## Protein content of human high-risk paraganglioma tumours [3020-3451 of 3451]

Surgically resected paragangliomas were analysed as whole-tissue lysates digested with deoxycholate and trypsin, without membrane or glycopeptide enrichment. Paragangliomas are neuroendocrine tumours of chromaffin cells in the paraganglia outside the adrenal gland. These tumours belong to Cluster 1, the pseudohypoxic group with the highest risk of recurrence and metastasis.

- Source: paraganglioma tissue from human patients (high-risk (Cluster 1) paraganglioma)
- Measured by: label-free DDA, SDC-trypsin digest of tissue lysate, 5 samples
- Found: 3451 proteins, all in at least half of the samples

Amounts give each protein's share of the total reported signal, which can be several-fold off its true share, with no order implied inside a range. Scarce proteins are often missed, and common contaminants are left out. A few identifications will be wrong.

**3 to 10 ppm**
Gene	Name
ACOX1	Peroxisomal acyl-coenzyme A oxidase 1
ADRM1	Proteasomal ubiquitin receptor ADRM1
ATRN	Attractin
COMMD1	COMM domain-containing protein 1
DHRS7B	Dehydrogenase/reductase SDR family member 7B
FAM120B	Constitutive coactivator of peroxisome proliferator-activated receptor gamma
NUDCD2	NudC domain-containing protein 2
OGA	Protein O-GlcNAcase
PELO	Protein pelota homolog
PPP6R3	Serine/threonine-protein phosphatase 6 regulatory subunit 3
PSMB9	Proteasome subunit beta type-9
PTPN1	Tyrosine-protein phosphatase non-receptor type 1
PZP	Pregnancy zone protein
SLC16A3	Monocarboxylate transporter 4
SLMAP	Sarcolemmal membrane-associated protein
SMAD4	Mothers against decapentaplegic homolog 4
UNG	Uracil-DNA glycosylase

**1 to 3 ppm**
Symbol	Description
AAAS	Aladin
AASS	Alpha-aminoadipic semialdehyde synthase, mitochondrial
ABCD3	ATP-binding cassette sub-family D member 3
ABI2	Abl interactor 2
ACADS	Short-chain specific acyl-CoA dehydrogenase, mitochondrial
ACP6	Lysophosphatidic acid phosphatase type 6
ACY1	Aminoacylase-1
ADA	Adenosine deaminase
ADGRE5	Adhesion G protein-coupled receptor E5
ADI1	Acireductone dioxygenase
ADO	2-aminoethanethiol dioxygenase
AFAP1L2	Actin filament-associated protein 1-like 2
AKT1S1	Proline-rich AKT1 substrate 1
AKT3	RAC-gamma serine/threonine-protein kinase
ANKH	Mineralization regulator ANKH
APOF	Apolipoprotein F
APOL1	Apolipoprotein L1
APPL2	DCC-interacting protein 13-beta
AQR	RNA helicase aquarius
ARFGAP1	ADP-ribosylation factor GTPase-activating protein 1
ARFGAP2	ADP-ribosylation factor GTPase-activating protein 2
ARHGAP35	Rho GTPase-activating protein 35
ARMC8	Armadillo repeat-containing protein 8
ARMH3	Armadillo-like helical domain-containing protein 3
ASPSCR1	Tether containing UBX domain for GLUT4
ASS1	Argininosuccinate synthase
ATE1	Arginyl-tRNA--protein transferase 1
ATP2C1	Calcium-transporting ATPase type 2C member 1
ATP7A	Copper-transporting ATPase 1
ATP9A	Probable phospholipid-transporting ATPase IIA
ATRX	Transcriptional regulator ATRX
BABAM1	BRISC and BRCA1-A complex member 1
BAIAP2	BAR/IMD domain-containing adapter protein 2
BID	BH3-interacting domain death agonist
BLOC1S2	Biogenesis of lysosome-related organelles complex 1 subunit 2
BLOC1S3	Biogenesis of lysosome-related organelles complex 1 subunit 3
BRI3BP	BRI3-binding protein
BTAF1	TATA-binding protein-associated factor 172
BTD	Biotinidase
CADM2	Cell adhesion molecule 2
CAMLG	Guided entry of tail-anchored proteins factor CAMLG
CAMSAP2	Calmodulin-regulated spectrin-associated protein 2
CDA	Cytidine deaminase
CDC42BPA	Serine/threonine-protein kinase MRCK alpha
CDC42EP4	Cdc42 effector protein 4
CDKN1B	Cyclin-dependent kinase inhibitor 1B
CEND1	Cell cycle exit and neuronal differentiation protein 1
CHMP3	Charged multivesicular body protein 3
CHP1	Calcineurin B homologous protein 1
CHUK	Inhibitor of nuclear factor kappa-B kinase subunit alpha
CLIP2	CAP-Gly domain-containing linker protein 2
CLSTN1	Calsyntenin-1
CNRIP1	CB1 cannabinoid receptor-interacting protein 1
COG2	Conserved oligomeric Golgi complex subunit 2
COMMD2	COMM domain-containing protein 2
COMMD4	COMM domain-containing protein 4
COMMD5	COMM domain-containing protein 5
CYP51A1	Lanosterol 14-alpha demethylase
CYP7B1	Cytochrome P450 7B1
CYRIA	CYFIP-related Rac1 interactor A
DAB2	Disabled homolog 2
DAP3	Small ribosomal subunit protein mS29
DCAKD	Dephospho-CoA kinase domain-containing protein
DCTD	Deoxycytidylate deaminase
DDX21	Nucleolar RNA helicase 2
DDX24	ATP-dependent RNA helicase DDX24
DENND4C	DENN domain-containing protein 4C
DHRS4	Dehydrogenase/reductase SDR family member 4
DHX36	ATP-dependent DNA/RNA helicase DHX36
DHX38	Pre-mRNA-splicing factor ATP-dependent RNA helicase PRP16
DKK3	Dickkopf-related protein 3
DMAC2L	ATP synthase subunit s, mitochondrial
DMD	Dystrophin
DNAJC6	Auxilin
DPF2	Zinc finger protein ubi-d4
DTYMK	Thymidylate kinase
ECSIT	Evolutionarily conserved signaling intermediate in Toll pathway, mitochondrial
EGLN1	Egl nine homolog 1
EIF1B	Eukaryotic translation initiation factor 1b
EIF2B5	Translation initiation factor eIF2B subunit epsilon
EIF4EBP2	Eukaryotic translation initiation factor 4E-binding protein 2
EIF4G3	Eukaryotic translation initiation factor 4 gamma 3
ELAPOR1	Endosome/lysosome-associated apoptosis and autophagy regulator 1
ELAVL3	ELAV-like protein 3
ELMOD2	ELMO domain-containing protein 2
ELP3	Elongator complex protein 3
EMC3	ER membrane protein complex subunit 3
EPHX2	Bifunctional epoxide hydrolase 2
ERGIC3	Endoplasmic reticulum-Golgi intermediate compartment protein 3
EXOSC2	Exosome complex component RRP4
FABP3	Fatty acid-binding protein, heart
FAM107B	Protein FAM107B
FAM210A	Protein FAM210A
FASTKD5	FAST kinase domain-containing protein 5, mitochondrial
FCSK	L-fucose kinase
FHIP2A	FHF complex subunit HOOK interacting protein 2A
FIP1L1	Pre-mRNA 3'-end-processing factor FIP1
FLYWCH2	FLYWCH family member 2
FOLR2/FOLR3	Folate receptor beta
FOXRED1	FAD-dependent oxidoreductase domain-containing protein 1
FRYL	Protein furry homolog-like
GABARAP	Gamma-aminobutyric acid receptor-associated protein
GABARAPL2	Gamma-aminobutyric acid receptor-associated protein-like 2
GABPA	GA-binding protein alpha chain
GALC	Galactocerebrosidase
GATB	Glutamyl-tRNA(Gln) amidotransferase subunit B, mitochondrial
GCA	Grancalcin
GFER	FAD-linked sulfhydryl oxidase ALR
GFM2	Ribosome-releasing factor 2, mitochondrial
GGA1	ADP-ribosylation factor-binding protein GGA1
GHDC	GH3 domain-containing protein
GIGYF2	GRB10-interacting GYF protein 2
GIT2/GIT1	ARF GTPase-activating protein GIT2
GLA	Alpha-galactosidase A
GMDS	GDP-mannose 4,6 dehydratase
GNG10	Guanine nucleotide-binding protein G(I)/G(S)/G(O) subunit gamma-10
GOLGA3	Golgin subfamily A member 3
GOPC	Golgi-associated PDZ and coiled-coil motif-containing protein
GOSR1	Golgi SNAP receptor complex member 1
GOSR2	Golgi SNAP receptor complex member 2
GPNMB	Transmembrane glycoprotein NMB
GPR89B/GPR89A	Golgi pH regulator B
GRID1	Glutamate receptor ionotropic, delta-1
GSK3A	Glycogen synthase kinase-3 alpha
GSPT1/GSPT2	Eukaryotic peptide chain release factor GTP-binding subunit ERF3A
GSTM4	Glutathione S-transferase Mu 4
GSTT2B/GSTT2	Glutathione S-transferase theta-2B
GTPBP1	GTP-binding protein 1
GUCY1A1	Guanylate cyclase soluble subunit alpha-1
HAAO	3-hydroxyanthranilate 3,4-dioxygenase
HAT1	Histone acetyltransferase type B catalytic subunit
HAX1	HCLS1-associated protein X-1
HDDC2	5'-deoxynucleotidase HDDC2
HDGFL2	Hepatoma-derived growth factor-related protein 2
HDHD5	Haloacid dehalogenase-like hydrolase domain-containing 5
HEATR5B	HEAT repeat-containing protein 5B
HECTD4	Probable E3 ubiquitin-protein ligase HECTD4
HERC4	Probable E3 ubiquitin-protein ligase HERC4
HGH1	Protein HGH1 homolog
HMG20A	High mobility group protein 20A
HPGDS	Hematopoietic prostaglandin D synthase
HSD17B8	(3R)-3-hydroxyacyl-CoA dehydrogenase
HSPBP1	Hsp70-binding protein 1
HYI	Putative hydroxypyruvate isomerase
ICAM1	Intercellular adhesion molecule 1
IGFBP4	Insulin-like growth factor-binding protein 4
IGFBP5	Insulin-like growth factor-binding protein 5
ILKAP	Integrin-linked kinase-associated serine/threonine phosphatase 2C
INPP4B	Inositol polyphosphate 4-phosphatase type II
INTS3	Integrator complex subunit 3
IPO11	Importin-11
IRAG1	Inositol 1,4,5-triphosphate receptor associated 1
ITGB4	Integrin beta-4
ITSN2	Intersectin-2
KANK3	KN motif and ankyrin repeat domain-containing protein 3
KCMF1	E3 ubiquitin-protein ligase KCMF1
KCNAB2	Voltage-gated potassium channel subunit beta-2
KDELR2/KDELR3	ER lumen protein-retaining receptor 2
KDM1A	Lysine-specific histone demethylase 1A
KHDRBS3	KH domain-containing, RNA-binding, signal transduction-associated protein 3
KPNA1	Importin subunit alpha-5
LARS2	Leucine--tRNA ligase, mitochondrial
LAS1L	Ribosomal biogenesis protein LAS1L
LEMD3	Inner nuclear membrane protein Man1
LIPA	Lysosomal acid lipase/cholesteryl ester hydrolase
LPGAT1	Acyl-CoA:lysophosphatidylglycerol acyltransferase 1
LRRC41	Leucine-rich repeat-containing protein 41
LSP1	Lymphocyte-specific protein 1
LTBP1	Latent-transforming growth factor beta-binding protein 1
MAP6	Microtubule-associated protein 6
MAP7	Ensconsin
MAP7D1	MAP7 domain-containing protein 1
MARCHF5	E3 ubiquitin-protein ligase MARCHF5
MATN2	Matrilin-2
MCOLN1	Mucolipin-1
MGLL	Monoglyceride lipase
MIEN1	Migration and invasion enhancer 1
MLLT11	Protein AF1q
MRC1	Macrophage mannose receptor 1
MRPL14	Large ribosomal subunit protein uL14m
MRPL18	Large ribosomal subunit protein uL18m
MRPL22	Large ribosomal subunit protein uL22m
MRPL24	Large ribosomal subunit protein uL24m
MRPL41	Large ribosomal subunit protein mL41
MRPL43	Large ribosomal subunit protein mL43
MRPS11	Small ribosomal subunit protein uS11m
MRPS2	Small ribosomal subunit protein uS2m
MRPS23	Small ribosomal subunit protein mS23
MRPS28	Small ribosomal subunit protein bS1m
MRPS34	Small ribosomal subunit protein mS34
MRPS7	Small ribosomal subunit protein uS7m
MRRF	Ribosome-recycling factor, mitochondrial
MVD	Diphosphomevalonate decarboxylase
MVK	Mevalonate kinase
MYCBP2	E3 ubiquitin-protein ligase MYCBP2
NAT10	RNA cytidine acetyltransferase
NCK1	SH2/SH3 adapter protein NCK1
NCK2	Cytoplasmic protein NCK2
NEDD4	E3 ubiquitin-protein ligase NEDD4
NEK9	Serine/threonine-protein kinase Nek9
NEMF	Ribosome quality control complex subunit NEMF
NIPSNAP3B	Protein NipSnap homolog 3B
NISCH	Nischarin
NOSIP	Nitric oxide synthase-interacting protein
NR3C1	Glucocorticoid receptor
NUDT4/NUDT4B	Diphosphoinositol polyphosphate phosphohydrolase 2
NUDT9	ADP-ribose pyrophosphatase, mitochondrial
NUP107	Nuclear pore complex protein Nup107
NUP210	Nuclear pore membrane glycoprotein 210
NXF1	Nuclear RNA export factor 1
NXN	Nucleoredoxin
OS9	Protein OS-9
OSGEP	tRNA N6-adenosine threonylcarbamoyltransferase
OTUD6B	Deubiquitinase OTUD6B
PAK4	Serine/threonine-protein kinase PAK 4
PDS5A	Sister chromatid cohesion protein PDS5 homolog A
PGAP4	GPI-N-acetylgalactosamine transferase PGAP4
PHKA1	Phosphorylase b kinase regulatory subunit alpha, skeletal muscle isoform
PICK1	PRKCA-binding protein
PIGK	GPI-anchor transamidase
PIH1D1	PIH1 domain-containing protein 1
PIK3IP1	Phosphoinositide-3-kinase-interacting protein 1
PIR	Pirin
PITHD1	PITH domain-containing protein 1
PKN1	Serine/threonine-protein kinase N1
PLAT	Tissue-type plasminogen activator
PLPP3	Phospholipid phosphatase 3
PLSCR1	Phospholipid scramblase 1
PNKP	Bifunctional polynucleotide phosphatase/kinase
PODN	Podocan
POLDIP3	Polymerase delta-interacting protein 3
POLR1C	DNA-directed RNA polymerases I and III subunit RPAC1
POLR2A	DNA-directed RNA polymerase II subunit RPB1
POLR2L	DNA-directed RNA polymerases I, II, and III subunit RPABC5
PPBP	Platelet basic protein
PPID	Peptidyl-prolyl cis-trans isomerase D
PPIH	Peptidyl-prolyl cis-trans isomerase H
PPOX	Protoporphyrinogen oxidase
PPP1R11	E3 ubiquitin-protein ligase PPP1R11
PPP6R2	Serine/threonine-protein phosphatase 6 regulatory subunit 2
PRXL2B	Prostamide/prostaglandin F synthase
PTER	N-acetyltaurine hydrolase
PWP1	Periodic tryptophan protein 1 homolog
QKI	KH domain-containing RNA-binding protein QKI
RAB22A	Ras-related protein Rab-22A
RABL6	Rab-like protein 6
RANBP6	Ran-binding protein 6
RASA1	Ras GTPase-activating protein 1
RASA4/RASA4B	Ras GTPase-activating protein 4
RASIP1	Ras-interacting protein 1
RBX1	E3 ubiquitin-protein ligase RBX1
RCC1	Regulator of chromosome condensation
RCSD1	CapZ-interacting protein
RECK	Reversion-inducing cysteine-rich protein with Kazal motifs
RIPK1	Receptor-interacting serine/threonine-protein kinase 1
RMDN3	Regulator of microtubule dynamics protein 3
RNF170	E3 ubiquitin-protein ligase RNF170
RNF31	E3 ubiquitin-protein ligase RNF31
RNMT	mRNA cap guanine-N(7) methyltransferase
RP2	Protein XRP2
RRP9	U3 small nucleolar RNA-interacting protein 2
RSF1	Remodeling and spacing factor 1
SAFB2/SAFB	Scaffold attachment factor B2
SART1	U4/U6.U5 tri-snRNP-associated protein 1
SBF1	Myotubularin-related protein 5
SCAMP4	Secretory carrier-associated membrane protein 4
SCRN2	Secernin-2
SCUBE1	Signal peptide, CUB and EGF-like domain-containing protein 1
SCYL2	SCY1-like protein 2
SDC2	Syndecan-2
SEPTIN3	Neuronal-specific septin-3
SERINC1	Serine incorporator 1
SERPINB7	Serpin B7
SEZ6L2	Seizure 6-like protein 2
SFXN4	Sideroflexin-4
SIDT1	SID1 transmembrane family member 1
SIRT5	NAD-dependent protein deacylase sirtuin-5, mitochondrial
SLC12A9	Solute carrier family 12 member 9
SLC35B1	Solute carrier family 35 member B1
SLC9A1	Sodium/hydrogen exchanger 1
SLTM	SAFB-like transcription modulator
SMCHD1	Structural maintenance of chromosomes flexible hinge domain-containing protein 1
SMPD4	Sphingomyelin phosphodiesterase 4
SPART	Spartin
SPOCK2	Testican-2
SQSTM1	Sequestosome-1
SRP19	Signal recognition particle 19 kDa protein
STAG1	Cohesin subunit SA-1
STAT2	Signal transducer and activator of transcription 2
STAU1	Double-stranded RNA-binding protein Staufen homolog 1
STBD1	Starch-binding domain-containing protein 1
STK26/STK25	Serine/threonine-protein kinase 26
STRIP1	Striatin-interacting protein 1
STRN4	Striatin-4
STX8	Syntaxin-8
SUPT6H	Transcription elongation factor SPT6
SYNE2	Nesprin-2
SYNE3	Nesprin-3
TACC1	Transforming acidic coiled-coil-containing protein 1
TBC1D13	TBC1 domain family member 13
TBC1D15	TBC1 domain family member 15
TBC1D9B	TBC1 domain family member 9B
TEX10	Testis-expressed protein 10
TGFB1	Transforming growth factor beta-1 proprotein
TGOLN2	Trans-Golgi network integral membrane protein 2
THOC5	THO complex subunit 5
TIA1	Cytotoxic granule associated RNA binding protein TIA1
TIMP3	Metalloproteinase inhibitor 3
TMEM50A	Transmembrane protein 50A
TMTC3	Protein O-mannosyl-transferase TMTC3
TOMM5	Mitochondrial import receptor subunit TOM5 homolog
TP53RK	EKC/KEOPS complex subunit TP53RK
TPRKB	EKC/KEOPS complex subunit TPRKB
TRIM56	E3 ubiquitin-protein ligase TRIM56
TRIP12	E3 ubiquitin-protein ligase TRIP12
TRMT1L	tRNA (guanine(27)-N(2))-dimethyltransferase
TSC2	Tuberin
TTC38	Tetratricopeptide repeat protein 38
TUBGCP2	Gamma-tubulin complex component 2
U2SURP	U2 snRNP-associated SURP motif-containing protein
UAP1L1	UDP-N-acetylhexosamine pyrophosphorylase-like protein 1
UBFD1	Ubiquitin domain-containing protein UBFD1
USP8	Ubiquitin carboxyl-terminal hydrolase 8
VPS13A	Intermembrane lipid transfer protein VPS13A
VPS36	Vacuolar protein-sorting-associated protein 36
VPS50	Syndetin
VTI1B	Vesicle transport through interaction with t-SNAREs homolog 1B
VWA5A	von Willebrand factor A domain-containing protein 5A
WARS2	Tryptophan--tRNA ligase, mitochondrial
WASF1	Actin-binding protein WASF1
WASHC2C/WASHC2A	WASH complex subunit 2C
WDR18	WD repeat-containing protein 18
WDR77	Methylosome protein WDR77
WDR81	WD repeat-containing protein 81
WDR82	WD repeat-containing protein 82
WIPI2	WD repeat domain phosphoinositide-interacting protein 2
YIPF3	Protein YIPF3
YTHDF1/YTHDF3	YTH domain-containing family protein 1
ZFAND1	AN1-type zinc finger protein 1
ZNF185	Zinc finger protein 185
ZSCAN18	Zinc finger and SCAN domain-containing protein 18

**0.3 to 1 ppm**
Gene name	Protein name
AARSD1	Alanyl-tRNA editing protein Aarsd1
AKTIP	AKT-interacting protein
ALG12	Dol-P-Man:Man(7)GlcNAc(2)-PP-Dol alpha-1,6-mannosyltransferase
ANTXR1	Anthrax toxin receptor 1
APLP1	Amyloid beta precursor like protein 1
ATP1A2	Sodium/potassium-transporting ATPase subunit alpha-2
CAB39L	Calcium-binding protein 39-like
CAMK1D	Calcium/calmodulin-dependent protein kinase type 1D
CAND2	Cullin-associated NEDD8-dissociated protein 2
CDKN2AIPNL	CDKN2AIP N-terminal-like protein
CPOX	Oxygen-dependent coproporphyrinogen-III oxidase, mitochondrial
CRELD2	Protein disulfide isomerase CRELD2
DCUN1D1	DCN1-like protein 1
DHX29	ATP-dependent RNA helicase DHX29
DNAJC12	DnaJ homolog subfamily C member 12
EIF2B2	Translation initiation factor eIF2B subunit beta
ELOVL1	Very long chain fatty acid elongase 1
FILIP1L	Filamin A-interacting protein 1-like
FNBP1	Formin-binding protein 1
GOLIM4	Golgi integral membrane protein 4
GPRIN1	G protein-regulated inducer of neurite outgrowth 1
HIP1R	Huntingtin-interacting protein 1-related protein
HLA-E	HLA class I histocompatibility antigen, alpha chain E
HMGN2/HMGN3	Non-histone chromosomal protein HMG-17
IFI30	Gamma-interferon-inducible lysosomal thiol reductase
INPPL1	Phosphatidylinositol 3,4,5-trisphosphate 5-phosphatase 2
IPO8	Importin-8
IRF3	Interferon regulatory factor 3
LAGE3	EKC/KEOPS complex subunit LAGE3
LAMA3	Laminin subunit alpha-3
LETMD1	LETM1 domain-containing protein 1
LTN1	E3 ubiquitin-protein ligase listerin
LUC7L	Putative RNA-binding protein Luc7-like 1
MBD3	Methyl-CpG-binding domain protein 3
MCF2L	Guanine nucleotide exchange factor DBS
METTL26	Methyltransferase-like 26
MIX23	Protein MIX23
MMP2	72 kDa type IV collagenase
MYL6B	Myosin light chain 6B
NELFA	Negative elongation factor A
NOL9	Polynucleotide 5'-hydroxyl-kinase NOL9
NPEPL1	Probable aminopeptidase NPEPL1
PEX5	Peroxisomal targeting signal 1 receptor
PI4K2A	Phosphatidylinositol 4-kinase type 2-alpha
PKP4	Plakophilin-4
PTPN9	Tyrosine-protein phosphatase non-receptor type 9
PYCR3	Pyrroline-5-carboxylate reductase 3
RAB27B	Ras-related protein Rab-27B
RABGEF1	Rab5 GDP/GTP exchange factor
RFC2	Replication factor C subunit 2
RWDD1	RWD domain-containing protein 1
SEC62	Translocation protein SEC62
SLC25A25	Mitochondrial adenyl nucleotide antiporter SLC25A25
SLC25A40	Mitochondrial glutathione transporter SLC25A40
SLC41A3	Solute carrier family 41 member 3
SP3	Transcription factor Sp3
ST8SIA3	Alpha-N-acetylneuraminate alpha-2,8-sialyltransferase ST8SIA3
STX18	Syntaxin-18
TJP2	Tight junction protein 2
TMX2	Thioredoxin-related transmembrane protein 2
TOMM20	Mitochondrial import receptor subunit TOM20 homolog
TREX1	Three-prime repair exonuclease 1
TRIM47	E3 ubiquitin-protein ligase TRIM47
TRIOBP	TRIO and F-actin-binding protein
TTC7B	Tetratricopeptide repeat protein 7B
UTP18	U3 small nucleolar RNA-associated protein 18 homolog
VPS33B	Vacuolar protein sorting-associated protein 33B
WRNIP1	ATPase WRNIP1
XPO5	Exportin-5
YTHDC2	3'-5' RNA helicase YTHDC2
ZC3H4	Zinc finger CCCH domain-containing protein 4
ZPR1	Zinc finger protein ZPR1

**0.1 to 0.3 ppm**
Symbol	Name
BRAT1	Integrator complex assembly factor BRAT1
HSPB7	Heat shock protein beta-7